Glutamyl-tRNA(Gln) amidotransferase subunit A, mitochondrial (Qrsl1), Mus musculus

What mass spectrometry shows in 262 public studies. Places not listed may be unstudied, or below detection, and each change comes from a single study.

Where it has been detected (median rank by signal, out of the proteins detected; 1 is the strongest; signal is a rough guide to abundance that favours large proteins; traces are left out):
• cardiomyocytes [rank 1200 of 5800 (2 studies, 1000 to 1300)]
• hepatoma cells [rank 1500 of 8600 (1 study)]
• colon epithelium (Mus musculus with Citrobacter rodentium) [rank 1300 of 6300 (1 study)]
• ML-1 cells [rank 1800 of 7000 (1 study)]
• colon epithelial cells [rank 1700 of 6800 (3 studies, 1600 to 2000)]
• left ventricle [rank 1600 of 4800 (5 studies, 1500 to 1800)]
• right ventricle [rank 1700 of 4900 (3 studies, 1600 to 2000)]
• IMG microglial cells [rank 2300 of 7700 (2 studies, 1400 to 3100)]
• heart left ventricle [rank 1700 of 4200 (5 studies, 1000 to 3100)]
• NSC-34 cells [rank 2100 of 6300 (1 study)]
• diaphragm [rank 2100 of 6100 (1 study)]
• left atrium [rank 2000 of 5300 (2 studies, 1900 to 2100)]
• right atrium [rank 2100 of 5500 (2 studies, 1900 to 2200)]
• mini-oocytes [rank 2200 of 6000 (1 study)]
• Neuro-2a cells [rank 2400 of 7200 (2 studies, 2100 to 2700)]
• cortex [rank 2300 of 6700 (1 study)]
• cancer-associated fibroblasts [rank 2200 of 5500 (1 study)]
• soleus muscle [rank 2000 of 4800 (5 studies, 1800 to 2300)]
• intestinal epithelial cells [rank 2500 of 7300 (1 study)]
• gastric epithelial cells [rank 2000 of 4400 (1 study)]
• heart [rank 2000 of 4500 (20 studies, middle half 1900 to 2300)]
• muscle-tendon junction [rank 1800 of 3400 (1 study)]
• hepatocytes [rank 2600 of 7100 (2 studies, 2300 to 3000)]
• B cells [rank 2600 of 6800 (2 studies, 1600 to 3500)]
• heart infarct border zone [rank 1700 of 2900 (1 study)]
• brown adipose tissue [rank 2200 of 4700 (7 studies, 850 to 3500)]
• adipose tissue [rank 2600 of 6500 (1 study)]
• MH22a cells [rank 2700 of 6300 (1 study)]
• immortalized macrophages [rank 2400 of 4900 (1 study)]
• kidney tubules [rank 2700 of 6100 (2 studies)]
• hippocampus [rank 2700 of 6000 (16 studies, middle half 2400 to 3400)]
• cerebral cortex [rank 3000 of 7000 (4 studies, 2300 to 4500)]
• skeletal muscle [rank 2200 of 3700 (6 studies, 1600 to 4200)]
• small intestine epithelium [rank 2500 of 4900 (1 study)]
• spermatogonia [rank 2800 of 5900 (2 studies, 2000 to 3500)]
• tibialis anterior muscle [rank 1900 of 2800 (1 study)]
• RAW264.7 cells [rank 2900 of 6200 (1 study)]
• pancreatic islets [rank 3500 of 8500 (2 studies, 2900 to 4100)]
• activated CD4+ T cells [rank 2500 of 4400 (1 study)]
• midbrain [rank 2700 of 5100 (1 study)]
• MIN6 cells [rank 3500 of 8300 (1 study)]
• N9 microglia [rank 3000 of 6300 (1 study)]
• thalamus [rank 3600 of 8800 (1 study)]
• striatum [rank 3000 of 6100 (6 studies, 2700 to 4200)]
• gastrocnemius muscle [rank 2600 of 4700 (2 studies, 2500 to 2800)]
• dentate gyrus [rank 2700 of 4700 (1 study)]
• B16-F10 cells [rank 3400 of 7400 (1 study)]
• activated B cells [rank 3500 of 7800 (2 studies, 2800 to 4100)]
• spleen B cells [rank 3000 of 5900 (2 studies, 2900 to 3200)]
• cerebellum [rank 3200 of 6700 (4 studies, 2300 to 3900)]
• retina [rank 3400 of 7300 (3 studies, 2800 to 4300)]
• muscle [rank 2400 of 3500 (1 study)]
• immortalized bone marrow-derived macrophages [rank 3200 of 6300 (1 study)]
• blood progenitor cells [rank 3700 of 8300 (1 study)]
• large intestine [rank 3500 of 7300 (1 study)]
• kidney [rank 3100 of 5900 (17 studies, middle half 2600 to 4100)]
• brain [rank 3300 of 6300 (18 studies, middle half 3000 to 3700)]
• round spermatids [rank 3500 of 7000 (1 study)]
• spermatocytes [rank 3500 of 7000 (1 study)]
• stomach [rank 3700 of 7400 (2 studies, 3600 to 3700)]
• microglia [rank 3500 of 6800 (4 studies, 730 to 4000)]
• brain endothelial cells [rank 3200 of 5500 (3 studies, 1900 to 3700)]
• hypothalamus [rank 3700 of 7100 (2 studies, 3300 to 4100)]
• liver [rank 3500 of 6400 (27 studies, middle half 3200 to 3900)]
• hippocampal neurons [rank 3800 of 7300 (2 studies, 3300 to 4200)]
• nucleus accumbens [rank 3300 of 5400 (1 study)]
• prefrontal cortex [rank 3600 of 6300 (2 studies, 3000 to 4100)]
• primary myoblasts [rank 3500 of 6000 (1 study)]
• liver-recruited macrophages [rank 3100 of 4600 (1 study)]
• cortical neurons [rank 4000 of 7700 (2 studies, 3900 to 4200)]
• pericytes [rank 3300 of 5000 (1 study)]
• bone marrow-derived macrophages [rank 4100 of 8000 (2 studies)]
• forebrain excitatory neurons [rank 3200 of 4700 (1 study)]
• marginal zone B cells [rank 3300 of 4900 (1 study)]
• bone marrow inflammatory monocytes [rank 3900 of 6700 (1 study)]
• splenic marginal zone B cells [rank 3300 of 4900 (1 study)]
• embryonic stem cells [rank 3700 of 6100 (11 studies, middle half 3000 to 3900)]
• J774A.1 cells [rank 3700 of 5900 (1 study)]
• C2C12 cells [rank 3700 of 6100 (2 studies, 3400 to 4000)]
• fibroblasts [rank 4200 of 7900 (1 study)]
• podocytes [rank 4100 of 7400 (1 study)]
• astrocytes [rank 4000 of 6800 (2 studies, 3500 to 4400)]
• somites [rank 4200 of 7500 (1 study)]
• preosteoclasts [rank 3600 of 5600 (1 study)]
• cortical astrocytes [rank 4000 of 6500 (1 study)]
• anterior presomitic mesoderm [rank 4300 of 7500 (1 study)]
• CD8+ T cells [rank 4200 of 7000 (6 studies, 2500 to 5300)]
• spinal cord macrophages [rank 4500 of 8400 (1 study)]
• embryo [rank 3800 of 5700 (1 study)]
• CD4+ T cells [rank 4200 of 7100 (3 studies, 2400 to 4500)]
• cardiac outflow tract [rank 4000 of 6200 (1 study)]
• CGR8 cells [rank 3900 of 6000 (1 study)]
• BV-2 cells [rank 4200 of 7100 (2 studies, 4100 to 4300)]
• BMA3.1A7 cells [rank 3800 of 5500 (1 study)]
• gastruloids [rank 3800 of 5500 (1 study)]
• mIMCD3 cells [rank 3800 of 5500 (1 study)]
• Hepa 1-6 cells [rank 4600 of 7800 (1 study)]
• neuroblastoma tumor [rank 4700 of 8200 (2 studies, 3600 to 5800)]
• small intestine [rank 4300 of 6900 (1 study)]
• Th2 cells [rank 4500 of 7200 (1 study)]
• lymph node T cells [rank 4400 of 7000 (1 study)]
• embryonic fibroblasts [rank 4400 of 6900 (8 studies, middle half 3800 to 4500)]
• forebrain [rank 4600 of 7600 (1 study)]
• splenic red pulp macrophages [rank 4300 of 6400 (1 study)]
• MutuDC cells [rank 4400 of 6400 (1 study)]
• intestine [rank 4900 of 8000 (1 study)]
• dorsal root ganglion [rank 4900 of 7900 (3 studies, 3600 to 5600)]
• spinal cord stem cell cultures [rank 4800 of 7700 (1 study)]
• spleen [rank 5100 of 8300 (3 studies, 4900 to 5500)]
• posterior presomitic mesoderm [rank 4900 of 7400 (1 study)]
• pluripotent stem cells [rank 4800 of 7000 (1 study)]
• NIH-3T3 cells [rank 4700 of 6800 (1 study)]
• testis [rank 5300 of 8600 (3 studies, 3400 to 5300)]
• primary neurons [rank 5500 of 9200 (1 study)]
• glomeruli [rank 5800 of 9700 (1 study)]
• colon [rank 6000 of 9400 (2 studies, 5200 to 6800)]
• lung [rank 6100 of 9700 (1 study)]
• subcutaneous adipose tissue [rank 5800 of 8700 (1 study)]
• visceral adipose tissue [rank 5900 of 8700 (1 study)]

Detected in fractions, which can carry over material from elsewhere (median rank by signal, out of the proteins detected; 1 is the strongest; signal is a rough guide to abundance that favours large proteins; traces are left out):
• hippocampus, synaptic membranes [rank 290 of 2900 (1 study)]
• heart, membranes [rank 350 of 2700 (1 study)]
• heart, mitochondria [rank 400 of 3000 (1 study)]
• prefrontal cortex, synaptic membranes [rank 560 of 3100 (1 study)]
• brown adipose tissue, mitochondria [rank 730 of 4300 (1 study)]
• heart left ventricle, soluble fraction [rank 1300 of 5500 (1 study)]
• brain microvessels, microvascular fragments [rank 1900 of 9100 (1 study)]
• mesothelial cells, membranes [rank 1700 of 6000 (1 study)]
• cerebral cortex, synaptoneurosomes [rank 2300 of 8600 (1 study)]
• bone marrow, membranes [rank 2500 of 8900 (1 study)]

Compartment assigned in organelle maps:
• mitochondrion [cortical neurons, primary neurons, liver, E14TG2a cells]

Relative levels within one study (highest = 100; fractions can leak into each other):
• heart 100, skeletal muscle 85, brain 80, kidney 62, down to lung 22
• fractions of 4T1 cells: motile vesicles 100, blebbisomes 70, 2800 g pellet 8, large extracellular vesicles 5

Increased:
• 4 weeks vs 1 week of age — brain of C57BL/6J mice — 1.7x (n=9)
• CD3/CD28 activation for 48 h vs non-stimulated, empty vector — primary CD4+ T cells from mice transduced with an empty vector — 1.8x (n=4)
• day 3 vs day 0 of reprogramming, wild-type — mouse embryonic fibroblasts and early iPSC colonies during reprogramming with Yamanaka factors — 1.8x (n=3)
• day 3 vs day 0 of reprogramming, CYLD-deficient — mouse embryonic fibroblasts and early iPSC colonies during reprogramming with Yamanaka factors — 1.5x (n=3)
• COX10 knockout vs wild type — gastrocnemius muscle of adult male mice — 1.7x (n=3)
• 4 weeks vs 1 week of age — kidney of C57BL/6J mice — 1.9x (n=10)
• DEN-induced tumor vs saline-treated liver — mitochondria isolated from liver of adult C3H/HeJ mice — 1.6x (n=8)
• liver-specific Lonp1 knockout vs wild type — liver of mice — 2.3x (n=3)
• Ndufs4 knockout vs non-targeting control — allograft tumors of mouse melanoma cells grown in C57BL/6 mice — 1.3x (n=4)
• 4F mini-oocytes (day 21) vs in vivo fully grown oocytes — oocyte-like cells (mini-oocytes) induced in culture from mouse embryonic stem cells vs fully grown oocytes collected from ovaries of mice — 4.7x (n=3)
• 8F mini-oocytes (day 21) vs in vivo fully grown oocytes — oocyte-like cells (mini-oocytes) induced in culture from mouse embryonic stem cells vs fully grown oocytes collected from ovaries of mice — 5.3x (n=3)
• cold (5 °C) vs thermoneutral (30 °C), 3 weeks — subcutaneous white adipose tissue of male C57BL/6J mice — 2x (n=5)

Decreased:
• LPS + IL-4 stimulation vs naive — primary B cells from mouse lymph nodes, activated in culture — 2.1x (n=3)
• activated vs naive — primary B cells from mouse lymph nodes — 1.7x (n=3)
• anti-CD40 + IL-4 (40 h) vs naive — B cells purified from lymph nodes of adult C57BL/6 mice — 1.8x (n=3)
• anti-IgM + anti-CD40 (40 h) vs naive — B cells purified from lymph nodes of adult C57BL/6 mice — 1.7x (n=3)
• anti-IgM + anti-CD40 + IL-4 (40 h) vs naive — B cells purified from lymph nodes of adult C57BL/6 mice — 2.2x (n=3)
• anti-IgM + IL-4 (40 h) vs naive — B cells purified from lymph nodes of adult C57BL/6 mice — 2.1x (n=3)
• Usp30 knockout vs wild type, IL-2 maintained — in vitro activated cytotoxic T lymphocytes from mouse, maintained in IL-2 — 4x (n=4)
• Usp30 knockout vs wild type, both restimulated with anti-CD3 for 4.5 h — in vitro activated cytotoxic T lymphocytes from mouse, maintained in IL-2 — 8.8x (n=4)
• Usp30 knockout vs wild type, both restimulated with anti-CD3 for 4.5 h plus cycloheximide — in vitro activated cytotoxic T lymphocytes from mouse, maintained in IL-2 — 4.8x (n=4)
• postnatal day 5 vs day 2 — oocytes isolated from mouse ovaries — 2.5x (n=6)
• Pkp2 conditional knockout vs control — right ventricle of mice — 1.4x (n=5)
• round spermatids vs late diplotene spermatocytes — sorted male germ cells from mouse testis — 2.3x (n=3)
• NHWD870 (4 mg/kg, 3 weeks) vs untreated — testis of six-week-old male C57 mice — 1.6x (n=3)

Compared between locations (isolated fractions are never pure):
• MoVes vs small EVs — extracellular vesicles from mouse 4T1 breast cancer cells — quantified only in MoVes (n=3)
• MoVes vs large EVs — extracellular vesicles from mouse 4T1 breast cancer cells — 18x higher (n=3)
• cerebellum vs hippocampus, males — Mus musculus synaptic membranes — 4.8x lower (n=4)
• heart vs skeletal muscle mitochondria, fed — Mus musculus mitochondria — 2.9x lower (n=5)
• kidney vs liver, ZT10 — Mus musculus nuclear extract — 2.7x higher (n=3)
• lung vs kidney — Mus musculus — 1.6x lower (n=3)
• right atrium vs right ventricle — heart tissue of mice — 1.7x lower (n=3)